# Trip10 – Cdc42-interacting protein 4, Mus musculus

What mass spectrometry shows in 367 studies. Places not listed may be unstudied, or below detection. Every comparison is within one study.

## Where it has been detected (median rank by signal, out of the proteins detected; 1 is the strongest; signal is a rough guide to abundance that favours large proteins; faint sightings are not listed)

- ML-1 cells; #550 of 7000 (1 study)
- heart left ventricle; #510 of 5000 (3 studies, 510 to 1000)
- quadriceps muscle; #660 of 4000 (3 studies, 350 to 2300)
- intestinal crypts; #730 of 4100 (1 study)
- thoracic aorta; #1000 of 7900 (1 study)
- lung adenocarcinoma cells; #920 of 5500 (1 study)
- diaphragm; #980 of 6100 (1 study)
- glomeruli; #1300 of 9700 (1 study)
- lung fibroblasts; #1200 of 7100 (1 study)
- kidney glomerulus; #1400 of 8800 (1 study)
- muscle-tendon junction; #890 of 3400 (1 study)
- muscle; #910 of 3500 (3 studies, 550 to 1600)
- alveolar macrophages; #1100 of 4000 (1 study)
- small cell lung cancer cells; #1300 of 5700 (1 study)
- hepatoma cells; #1600 of 8600 (1 study)
- aorta; #1100 of 4000 (4 studies, 860 to 1500)
- muscle stem cells; #1300 of 5900 (2 studies, 1300 to 1400)
- peripheral nerve; #950 of 2900 (1 study)
- gastrocnemius muscle; #1000 of 3400 (5 studies, 380 to 1300)
- liver sinusoidal endothelial cells; #1400 of 6500 (1 study)
- liver endothelial cells; #1200 of 4100 (1 study)
- CGR8 cells; #1400 of 6000 (1 study)
- cardiomyocytes; #1400 of 5800 (2 studies, 830 to 2000)
- glomerulus; #1400 of 6100 (3 studies, 1100 to 2600)
- flexor digitorum brevis muscle; #760 of 1700 (1 study)
- LM3 cells; #1400 of 5800 (1 study)
- E0771 cells; #1500 of 6000 (1 study)
- pancreatic cancer organoids; #1400 of 5100 (1 study)
- extensor digitorum longus muscle; #1100 of 3400 (2 studies, 820 to 1500)
- splenic red pulp macrophages; #1600 of 6400 (1 study)
- MH22a cells; #1600 of 6300 (1 study)
- tendon; #1200 of 3600 (1 study)
- glomerular endothelial cells; #1300 of 4000 (1 study)
- back skin; #1200 of 3600 (1 study)
- renal proximal tubule cells; #940 of 2000 (1 study)
- skeletal muscle; #1200 of 3500 (14 studies, middle half 880 to 1500)
- left ventricle; #1500 of 4800 (5 studies, 1200 to 1900)
- heart; #1400 of 4100 (27 studies, middle half 1200 to 1900)
- colon epithelial cells; #1600 of 5800 (4 studies, 1300 to 3000)
- peritoneal macrophages; #1800 of 6800 (1 study)
- soleus muscle; #1400 of 4200 (7 studies, 430 to 1700)
- right ventricle; #1500 of 4800 (4 studies, 1300 to 2000)
- iKras PDAC cells; #1600 of 5100 (1 study)
- skin fibroblasts; #1600 of 5400 (1 study)
- fibroblasts; #1800 of 6400 (2 studies, 1200 to 2300)
- cortical astrocytes; #1800 of 6500 (1 study)
- CLU177 cells; #1400 of 4100 (1 study)
- kidney medullary cells; #1500 of 4200 (1 study)
- C2C12 cells; #1800 of 6100 (2 studies, 1800 to 1900)
- right atrium; #1700 of 5500 (2 studies, 1400 to 2100)
- lung; #1800 of 5700 (18 studies, middle half 1300 to 2000)
- pancreatic cancer cells; #2000 of 7100 (1 study)
- Th17 cells; #1800 of 6000 (1 study)
- rectus femoris muscle; #1200 of 2700 (1 study)
- Hepa 1-6 cells; #1900 of 6100 (2 studies, 1600 to 2200)
- left atrium; #1700 of 5300 (2 studies, 1400 to 2000)
- mast cells; #2000 of 6600 (1 study)
- tibialis anterior muscle; #1100 of 2000 (3 studies, 980 to 1200)
- pluripotent stem cells; #2100 of 7000 (1 study)
- aortic arch; #1100 of 1900 (2 studies, 890 to 1300)
- LLC cells; #1800 of 5500 (1 study)
- subcutaneous adipose tissue; #2000 of 6200 (2 studies, 1300 to 2700)
- tenocytes; #2000 of 6200 (1 study)
- jejunum; #1900 of 5400 (3 studies, 1800 to 3200)
- mesangial cells; #1500 of 3500 (1 study)
- C2C12 myoblasts; #1100 of 1700 (1 study)
- superior mesenteric artery; #1300 of 2400 (1 study)
- NIH-3T3 cells; #1800 of 4900 (7 studies, 1100 to 2600)
- visceral adipose tissue; #2100 of 6300 (2 studies, 1400 to 2800)
- Pfa1 embryonic fibroblasts; #1400 of 2800 (1 study)
- hepatocytes; #2300 of 7600 (3 studies, 1900 to 5400)
- heart infarct border zone; #1500 of 2900 (1 study)
- retinal progenitor cells; #1900 of 4700 (1 study)
- posterior presomitic mesoderm; #2300 of 7400 (1 study)
- large intestine; #2300 of 7300 (1 study)
- anterior presomitic mesoderm; #2400 of 7500 (1 study)
- embryonic stem cells; #1900 of 5000 (21 studies, middle half 1800 to 2400)
- intestine; #2100 of 6000 (4 studies, 940 to 2400)
- embryonic fibroblasts; #2200 of 6400 (21 studies, middle half 1700 to 2400)
- epididymal white adipose tissue; #1900 of 4800 (5 studies, 1400 to 3600)
- sciatic nerve; #2200 of 6400 (5 studies, 780 to 2700)
- pericytes; #2000 of 5000 (1 study)
- podocytes; #2100 of 5500 (2 studies, 1800 to 2400)
- cardiac endothelial cells; #1300 of 2100 (1 study)
- MEF cells; #2100 of 5100 (1 study)
- lung tumor; #2200 of 5500 (1 study)
- somites; #2600 of 7500 (1 study)
- AML12 cells; #1900 of 4100 (3 studies, 1100 to 2500)
- cecal submucosal edema; #1400 of 2100 (1 study)
- gonadal adipose tissue; #2400 of 6400 (1 study)
- immortalized macrophages; #2200 of 4900 (1 study)
- spinal cord macrophages; #2900 of 8400 (1 study)
- embryo; #2400 of 5700 (1 study)
- bEnd.3 cells; #2300 of 5300 (2 studies, 2000 to 2700)
- colon epithelium (Mus musculus with Citrobacter rodentium); #2500 of 6300 (1 study)
- blastocyst; #2300 of 5200 (2 studies, 1600 to 3000)
- colon (Mus musculus with Citrobacter rodentium); #2200 of 4700 (1 study)
- BV-2 cells; #2500 of 6200 (3 studies, 1900 to 3100)
- calvarial osteoblasts; #2200 of 4800 (1 study)
- paw skin; #2700 of 6900 (2 studies, 2400 to 3000)
- B cells; #2800 of 7500 (1 study)
- gastruloids; #2300 of 5000 (1 study)
- mIMCD-3 cells; #2300 of 5100 (2 studies, 1700 to 3000)
- colon; #2400 of 4800 (7 studies, 1200 to 3100)
- cortical thymic epithelial cells; #1900 of 2900 (1 study)
- retina; #2700 of 6100 (5 studies, 1800 to 4200)
- Pfa1 cells; #2200 of 4100 (1 study)
- subcutaneous white adipose tissue; #2700 of 6100 (3 studies, 2000 to 3100)
- bone marrow-derived macrophages; #2800 of 6300 (5 studies, 1100 to 3500)
- dorsal root ganglion; #3100 of 7900 (3 studies, 2400 to 3800)
- neural retina; #2600 of 5300 (1 study)
- cecum; #2300 of 4200 (1 study)
- stomach; #3100 of 7700 (3 studies, 2600 to 3400)
- N9 microglia; #2800 of 6300 (1 study)
- pancreas; #3200 of 7400 (2 studies, 2900 to 3400)
- brown adipose tissue; #2500 of 4700 (7 studies, 1200 to 3600)
- lymph node T cells; #3100 of 7000 (1 study)
- forebrain; #3200 of 7600 (1 study)
- Paneth cells (Mus musculus with Salmonella enterica); #2500 of 4600 (1 study)
- distal colon; #2900 of 6000 (1 study)
- small intestine; #2900 of 6000 (2 studies, 2300 to 3400)
- small intestine epithelium; #2400 of 4200 (2 studies)
- GT1-7 cells; #2300 of 3700 (1 study)
- midbrain; #2700 of 5100 (1 study)
- cardiac outflow tract; #3000 of 6200 (1 study)
- kidney; #2900 of 5900 (16 studies, middle half 2500 to 3700)
- macrophages; #2800 of 5500 (2 studies)
- osteoclasts; #2200 of 3400 (1 study)
- reprogrammed hepatocytes; #2400 of 3800 (1 study)
- Paneth cells; #2600 of 4600 (1 study)
- submandibular gland; #2400 of 3900 (1 study)
- proximal colon; #3000 of 5900 (1 study)
- spermatogonia; #3000 of 5900 (2 studies, 2300 to 3700)
- prefrontal cortex; #3100 of 6400 (1 study)
- adipose tissue; #3200 of 6500 (1 study)
- BMA3.1A7 cells; #2900 of 5500 (1 study)
- brain endothelial cells; #2800 of 4900 (4 studies, 1200 to 3500)
- gastric epithelial cells; #2600 of 4400 (1 study)
- primary hepatocytes; #2800 of 4900 (2 studies, 2300 to 3400)
- cultured microglia; #3400 of 7000 (1 study)
- Th2 cells; #3500 of 7200 (2 studies, 3200 to 3700)
- Ba/F3 cells; #3100 of 5700 (1 study)
- intestinal epithelial cells; #3600 of 7300 (1 study)
- skin; #3100 of 5500 (2 studies, 1500 to 4800)
- liver; #3400 of 6200 (30 studies, middle half 3100 to 3900)
- ovary; #3600 of 6900 (2 studies, 2700 to 4500)
- C2C12 myotubes; #3200 of 5400 (2 studies, 2500 to 3800)
- sublingual gland; #2700 of 3900 (1 study)
- head; #3300 of 5800 (1 study)
- lung neutrophils; #2800 of 4200 (1 study)
- CD4+ T cells; #3500 of 6300 (2 studies, 3300 to 3700)
- gonadal white adipocytes; #3900 of 7600 (1 study)
- ileum; #3500 of 6100 (1 study)
- preosteoclasts; #3300 of 5600 (1 study)
- γδT17 cells; #3500 of 6100 (1 study)
- striatum; #3200 of 5100 (1 study)
- Hoxb8 progenitor cells; #3100 of 4800 (1 study)
- spleen; #4100 of 8100 (7 studies, 2500 to 5000)
- spermatocytes; #3800 of 7000 (1 study)
- CD8+ T cells; #4000 of 7400 (6 studies, 3700 to 4700)
- NSC-34 cells; #3800 of 6300 (1 study)
- primary myoblasts; #3800 of 6000 (1 study)
- IMG microglial cells; #4300 of 7700 (2 studies, 3900 to 4700)
- thymus; #4400 of 7900 (2 studies, 4100 to 4600)
- Neuro-2a cells; #4200 of 7200 (2 studies, 3800 to 4700)
- B16-F10 cells; #4300 of 7400 (1 study)
- microglia; #4200 of 6800 (4 studies, 1600 to 4500)
- J774A.1 cells; #4000 of 5900 (1 study)
- pancreatic islets; #4400 of 7000 (2 studies, 3200 to 5500)
- hippocampus; #4900 of 8400 (1 study)
- mammary xenograft tumor (Homo sapiens with Mus musculus); #4900 of 8100 (1 study)
- T cells; #4800 of 7400 (1 study)
- cytotoxic T cells; #4600 of 6800 (3 studies, 4000 to 4600)
- activated B cells; #4900 of 7800 (2 studies, 4800 to 5000)
- embryo head; #4800 of 7400 (1 study)
- blood progenitor cells; #5100 of 8300 (1 study)
- bone marrow; #4900 of 7600 (2 studies, 3900 to 5900)
- testis; #5600 of 8900 (2 studies, 4700 to 6400)
- cortical neurons; #5600 of 8600 (1 study)
- brain; #5900 of 8800 (2 studies, 5300 to 6500)

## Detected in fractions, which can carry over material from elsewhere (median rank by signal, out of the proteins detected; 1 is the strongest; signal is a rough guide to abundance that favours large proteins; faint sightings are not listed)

- heart left ventricle, soluble fraction; #800 of 3800 (1 study)
- gastrocnemius muscle, soluble fraction; #860 of 4300 (1 study)
- skeletal muscle, soluble fraction; #840 of 3100 (1 study)
- E0771 LM2 cells, plasma membrane; #990 of 3300 (1 study)
- heart, membranes; #1300 of 4900 (1 study)
- lung, nuclear extract; #1600 of 7400 (1 study)
- C2C12 cells, cytoplasm; #1600 of 6900 (1 study)
- brain microvessels, microvascular fragments; #2400 of 9100 (1 study)

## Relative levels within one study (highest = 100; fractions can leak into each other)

- left ventricle 100, right ventricle 85, left atrium 37, right atrium 30
- glomerular endothelial cells 100, mesangial cells 74, podocytes 22
- BV-2 cells 100, cultured microglia 71, microglia 8
- kidney 100, liver 76, brain 46
- skeletal muscle 100, heart 75, subcutaneous white adipose tissue 58, lung 58, down to brain 11
- sciatic nerve 100, paw skin 47, dorsal root ganglion 35, dorsal spinal cord 14
- fractions of neural stem cells: cytosol 100, whole 72, nucleus 46
- fractions of 4T1 cells: small extracellular vesicles 100, motile vesicles 87, large extracellular vesicles 59, blebbisomes 48, down to 2800 g pellet 40

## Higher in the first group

- primary B cells from mouse lymph nodes; activated vs naive: 3.3x (n=3)
- B cells purified from lymph nodes of adult C57BL/6 mice; anti-IgM + anti-CD40 (40 h) vs naive: 2.5x (n=3)
- B cells purified from lymph nodes of adult C57BL/6 mice; anti-IgM + anti-CD40 + IL-4 (40 h) vs naive: 3x (n=3)
- B cells purified from lymph nodes of adult C57BL/6 mice; anti-IgM + IL-4 (40 h) vs naive: 3.8x (n=3)
- CD8+ T cells from wild-type mice; CD3/CD28 stimulation for 48 h vs not stimulated, Foxk1 knockout: 1.6x (n=4)
- conditioned medium (secretome) of cultured wild-type mouse hepatocytes; TGFB1 vs untreated, in wild-type hepatocytes: quantified only in WT TGFB1 (n=4)
- immortalized adult-derived mouse microglial (IMG) cells; LPS (24 h) vs untreated, in wild type cells: 1.6x (n=3)
- immortalized adult-derived mouse microglial (IMG) cells; LPS (24 h) vs untreated, in Kdm5b knockout cells: 1.7x (n=3)
- cytoplasmic fraction of livers from 3-month-old C57BL/6 mice; hepatocyte-specific Atg7 knockout vs control: 1.8x
- sorted male germ cells from mouse testis; round spermatids vs late diplotene spermatocytes: 2.1x (n=3)
- spleen of C57BL/6J mice; 4 weeks vs 1 week of age: 1.5x (n=10)
- tears of adult female mice; corneal abrasion (18 h) vs basal, in Pax6+/+ mice: 1.5x (n=5)

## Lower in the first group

- splenic CD23+ B cells from mice, purified and stimulated in vitro; TLR9 ligand added vs none, in Rock1 knockout B cells stimulated with anti-IgM and anti-CD40: 1.3x (n=4)
- C2C12 mouse myoblast cells; Zbed6 knockout vs wild type: 1.6x
- EpCAM+ colonic epithelial cells sorted from distal colon of C57BL/6 mice; wild-type C. rodentium-attached cells (6 dpi) vs uninfected: 1.8x (n=3)
- EpCAM+ colonic epithelial cells sorted from distal colon of C57BL/6 mice; CRM12 C. rodentium-attached cells (6 dpi) vs uninfected: 1.9x (n=3)
- mouse embryonic fibroblasts and early iPSC colonies during reprogramming with Yamanaka factors; CYLD-deficient vs wild-type, day 3 of reprogramming: 1.8x (n=3)
- mouse embryonic fibroblasts and early iPSC colonies during reprogramming with Yamanaka factors; CYLD-deficient vs wild-type, day 4 of reprogramming: 1.6x (n=3)
- mouse E14Tg2a embryonic stem cells; serum/LIF steady state vs 2iL ground state: 1.6x (n=3)
- lung tissue of mice; bleomycin vs saline, in Vcan heterozygous mice: 2x (n=3)
- matrix vesicles isolated from extracellular matrix of MC3T3-E1 mouse osteoblast cultures; day 21 vs day 7 of osteogenic differentiation: 2.2x (n=3)
- CD11b-positive microglia isolated from cerebrum of mice; APP NL-G-F knock-in vs wild type, 12 months old: 1.6x (n=3)
- mouse NIH-3T3 fibroblasts; valinomycin vs vehicle: 2.2x (n=3)
- RAW264.7-Dox-Cas9 mouse macrophage cells with Cas9 induced by doxycycline; Psmb7 knockout vs ROSA control knockout, both stimulated with LPS: 1.6x (n=3)
- sorted male germ cells from mouse testis; zygotene vs leptotene spermatocytes: 1.6x (n=3)
- tear fluid of C57BL/6 mice; female vs male, in aged mice: 1.7x (n=9)

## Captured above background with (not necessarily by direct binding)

- chromatin immunoprecipitates from formaldehyde-crosslinked lung of C57BL/6N mice; BMAL1 pull-down vs IgG control, ZT4: 2x (n=3)

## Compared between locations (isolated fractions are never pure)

- Mus musculus; isolated brain endothelial cells vs full brain tissue: 6.6x higher (n=4)
- Mus musculus; dorsal spinal cord vs dorsal root ganglia: 2.5x lower (n=6)
- FACS-sorted cells from mouse embryonic stem cell-derived gastruloids; BFP-positive vs reporter-negative cells: 1.6x higher (n=3)
- Mus musculus; kidney vs brain: 2.2x higher (n=2)
- Mus musculus nuclear extract; kidney vs liver, ZT4: 3.6x higher (n=3)
- Mus musculus nuclear extract; kidney vs liver, ZT7: 1.7x higher (n=3)
- heart tissue of mice; left atrium vs left ventricle: 2.7x lower (n=3)
- Mus musculus; liver vs brain: 1.6x higher (n=2)
- Mus musculus nuclear extract; lung vs liver, ZT7: 3.9x higher (n=3)
- Mus musculus nuclear extract; lung vs liver, ZT10: 4.2x higher (n=3)
- mouse neural stem cells; nucleus vs whole cell input: 1.5x lower (n=4)
- mouse neural stem cells; nucleus vs cytosol: 2.1x lower (n=4)
- Mus musculus; podocytes vs endothelial cells: 4.1x lower (n=5)
- heart tissue of mice; right atrium vs right ventricle: 2.7x lower (n=3)
- Mus musculus; epithelial cell-enriched fraction vs whole jejunum tissue: 1.8x lower (n=9)

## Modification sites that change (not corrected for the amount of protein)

- S296 phosphorylation (Q8CJ53): mouse 3T3-L1 adipocytes differentiated in culture; dexamethasone vs untreated, both insulin-stimulated: 2.5x higher (n=4)
- S296 phosphorylation (Q8CJ53): mouse 3T3-L1 adipocytes differentiated in culture; TNF vs untreated, both insulin-stimulated: 1.6x higher (n=4)
- S296 phosphorylation (Q8CJ53): mouse 3T3-L1 adipocytes differentiated in culture; dexamethasone vs untreated, both unstimulated: 2.6x higher (n=4)
- S298 phosphorylation (Q8CJ53): mouse 3T3-L1 adipocytes differentiated in culture; chronic insulin vs untreated, both insulin-stimulated: 1.7x higher (n=4)
- S298 phosphorylation (Q8CJ53): mouse 3T3-L1 adipocytes differentiated in culture; dexamethasone vs untreated, both insulin-stimulated: 4.5x higher (n=4)
- S299 phosphorylation (Q8CJ53): mouse 3T3-L1 adipocytes differentiated in culture; dexamethasone vs untreated, both insulin-stimulated: 2.4x higher (n=4)
- S299 phosphorylation (Q8CJ53): mouse 3T3-L1 adipocytes differentiated in culture; TNF vs untreated, both insulin-stimulated: 1.6x higher (n=4)
- S299 phosphorylation (Q8CJ53): mouse 3T3-L1 adipocytes differentiated in culture; dexamethasone vs untreated, both unstimulated: 2.7x higher (n=4)
- S343 phosphorylation (Q8CJ53): mouse 3T3-L1 adipocytes differentiated in culture; insulin (100 nM, 10 min) vs no insulin, in control cells: 2.3x higher (n=6)
- S343 phosphorylation (Q8CJ53): mouse 3T3-L1 adipocytes differentiated in culture; insulin (100 nM, 10 min) vs no insulin, in dexamethasone-treated cells: 5.8x higher (n=4)
- S350 phosphorylation (Q8CJ53): mouse 3T3-L1 adipocytes differentiated in culture; insulin (100 nM, 10 min) vs no insulin, in control cells: 2.7x higher (n=6)
- S350 phosphorylation (Q8CJ53): mouse 3T3-L1 adipocytes differentiated in culture; insulin (100 nM, 10 min) vs no insulin, in dexamethasone-treated cells: 3.3x higher (n=4)
- S350 phosphorylation (Q8CJ53): mouse 3T3-L1 adipocytes differentiated in culture; insulin (100 nM, 10 min) vs no insulin, in MPQ-treated cells: 3.7x higher (n=4)
- S351 phosphorylation (Q8CJ53): mouse 3T3-L1 adipocytes differentiated in culture; insulin (100 nM, 10 min) vs no insulin, in control cells: 2.7x higher (n=6)
- S351 phosphorylation (Q8CJ53): mouse 3T3-L1 adipocytes differentiated in culture; insulin (100 nM, 10 min) vs no insulin, in dexamethasone-treated cells: 3.4x higher (n=4)
- S351 phosphorylation (Q8CJ53): mouse 3T3-L1 adipocytes differentiated in culture; insulin (100 nM, 10 min) vs no insulin, in TNF-treated cells: 2.1x higher (n=4)
- S351 phosphorylation (Q8CJ53): mouse 3T3-L1 adipocytes differentiated in culture; insulin (100 nM, 10 min) vs no insulin, in MPQ-treated cells: 4.4x higher (n=4)
- S351 phosphorylation (Q8CJ53): mouse 3T3-L1 adipocytes differentiated in culture; dexamethasone vs untreated, both insulin-stimulated: 1.9x higher (n=4)
- S482 phosphorylation (Q8CJ53): hippocampus of adult male C57BL/6N mice; pilocarpine-induced status epilepticus vs mock treatment, both 24 h after, diazepam given to both: 1.4x higher (n=4)
- S507 phosphorylation (Q8CJ53): mouse Ba/F3 pro-B cells expressing JAK2; EPO vs untreated, wild-type JAK2: quantified only in WT EPO (n=4)
- S507 phosphorylation (Q8CJ53): ULK1/ULK2 double knockout mouse embryonic fibroblasts; human ULK1 re-expression vs vector control, both starved in HBSS: 2x higher (n=5)
- T302 phosphorylation (Q8CJ53): mouse 3T3-L1 adipocytes differentiated in culture; dexamethasone vs untreated, both insulin-stimulated: 2.9x higher (n=4)
- T302 phosphorylation (Q8CJ53): mouse 3T3-L1 adipocytes differentiated in culture; dexamethasone vs untreated, both unstimulated: 2.6x higher (n=4)
- Y592 phosphotyrosine (Q8CJ53): mouse NMuMG mammary epithelial cells stably expressing the indicated construct; Fgfr2 lacking exon 18 vs full-length Fgfr2: 3.2x higher (n=3)